== CAMK2A (calcium/calmodulin-dependent protein kinase), Macaca mulatta ==

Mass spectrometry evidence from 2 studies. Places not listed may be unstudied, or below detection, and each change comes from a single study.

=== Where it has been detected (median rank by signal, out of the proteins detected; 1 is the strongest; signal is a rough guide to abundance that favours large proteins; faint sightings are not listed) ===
frontal pole: #21 of 6000 (1 study)
supramarginal gyrus: #23 of 6200 (1 study)
hippocampus: #24 of 5800 (1 study)
superior temporal gyrus: #29 of 6000 (1 study)
hypothalamus: #150 of 6100 (1 study)
entorhinal cortex: #80 of 1300 (1 study)
dorsolateral prefrontal cortex: #120 of 1100 (1 study)
primary visual cortex: #190 of 1200 (1 study)
skeletal muscle: #410 of 2000 (1 study)
skin of back: #3200 of 5300 (1 study)
spleen: #3600 of 6400 (1 study)
pituitary gland: #4300 of 7200 (1 study)